## Serine/arginine-rich splicing factor 2 (srsf2), Xenopus tropicalis

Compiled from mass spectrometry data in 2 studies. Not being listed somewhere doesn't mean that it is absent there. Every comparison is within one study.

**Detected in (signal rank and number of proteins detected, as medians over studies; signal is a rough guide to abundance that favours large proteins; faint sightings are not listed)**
- toe tip with claw: #510 of 2100 (1 study)
- toe tip: #890 of 2300 (1 study)
- embryo: #900 of 1900 (1 study)

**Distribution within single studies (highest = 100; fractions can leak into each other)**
- toe tip with claw 100, toe tip 33, back skin 9

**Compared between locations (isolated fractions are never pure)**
- clawed inner toe tips vs back skin, in Xenopus tropicalis: 11x higher (n=3)